Schizosaccharomyces pombe sap114 Pre-mRNA-splicing factor sap114

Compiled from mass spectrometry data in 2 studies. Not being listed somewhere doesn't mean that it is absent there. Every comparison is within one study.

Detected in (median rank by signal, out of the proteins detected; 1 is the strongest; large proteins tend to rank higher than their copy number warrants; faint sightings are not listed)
cultured cells; rank 2200 of 3600 (1 study)

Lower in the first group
Schizosaccharomyces pombe whole-cell lysates; phosphate-free medium for 12 h vs before starvation: 1.4x
Schizosaccharomyces pombe whole-cell lysates; phosphate-free medium for 24 h vs before starvation: 1.7x